## Methanococcus maripaludis CTP synthase (pyrG) [Q6LYU4]

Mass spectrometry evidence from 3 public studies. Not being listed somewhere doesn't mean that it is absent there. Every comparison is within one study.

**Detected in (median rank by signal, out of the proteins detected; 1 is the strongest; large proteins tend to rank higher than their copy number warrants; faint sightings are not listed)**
• cultured cells  #300 of 730 (3 studies, 270 to 400)
• cultured cells (Methanococcus maripaludis with Desulfovibrio vulgaris)  #1400 of 3000 (1 study)

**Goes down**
• HR2 coculture sample 1000 vs ancestral coculture, in syntrophic coculture of Methanococcus maripaludis and Desulfovibrio vulgaris: 2.1× (n=5)